Ar5 – LD24679p in Drosophila melanogaster

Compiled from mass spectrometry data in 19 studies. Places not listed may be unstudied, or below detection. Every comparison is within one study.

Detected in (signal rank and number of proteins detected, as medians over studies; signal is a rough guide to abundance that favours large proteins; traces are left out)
- prepupa; rank 370 of 6900 (1 study)
- larva; rank 350 of 5100 (2 studies, 230 to 460)
- head; rank 430 of 5300 (3 studies, 300 to 440)
- S2R+ cells; rank 410 of 4200 (1 study)
- S2 cells (Drosophila melanogaster with Cricket paralysis virus); rank 340 of 1400 (1 study)
- S2 cells; rank 370 of 1400 (1 study)
- flight muscle; rank 480 of 2200 (1 study)
- midgut; rank 490 of 1900 (2 studies, 200 to 780)
- female reproductive tract; rank 500 of 1700 (1 study)
- testis; rank 920 of 5700 (1 study)
- trachea; rank 370 of 700 (1 study)
- male accessory gland; rank 660 of 1500 (1 study)
- embryo; rank 800 of 1600 (1 study)

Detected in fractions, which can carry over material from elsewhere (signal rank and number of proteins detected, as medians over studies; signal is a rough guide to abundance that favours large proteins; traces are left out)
- L2-4 cells, cytoplasm; rank 220 of 3300 (1 study)
- L2-4 cells, membranes; rank 350 of 3900 (1 study)
- brain, mitochondria; rank 300 of 2000 (1 study)
- L2-4 cells, chromatin; rank 440 of 3400 (1 study)
- L2-4 cells, soluble nuclear extract; rank 500 of 3800 (1 study)

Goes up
- P. entomophila infection (6 h) vs uninfected, in dissected guts of adult male Drosophila melanogaster: 1.7-fold (n=5)
- P. entomophila infection (16 h) vs uninfected, in dissected guts of adult male Drosophila melanogaster: 2.2-fold (n=5)
- P. entomophila infection (16 h) vs uninfected, in dissected guts of adult female Drosophila melanogaster: 1.9-fold (n=5)

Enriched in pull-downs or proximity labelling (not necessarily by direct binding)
- Golgi Mgat2-TurboID vs cytosolic V5-TurboID labeling, in NeutrAvidin pull-downs of biotinylated proteins from fat body of Drosophila melanogaster larvae 6 h after wing imaginal disc ablation: 3.8-fold (n=3)
- ER BirA*G3-ER vs cytosolic V5-TurboID labeling, in NeutrAvidin pull-downs of biotinylated proteins from fat body of Drosophila melanogaster larvae 6 h after wing imaginal disc ablation: 6.2-fold (n=3)

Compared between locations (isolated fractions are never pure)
- jump muscle vs flight muscle, in Drosophila melanogaster: 1.6-fold lower (n=2)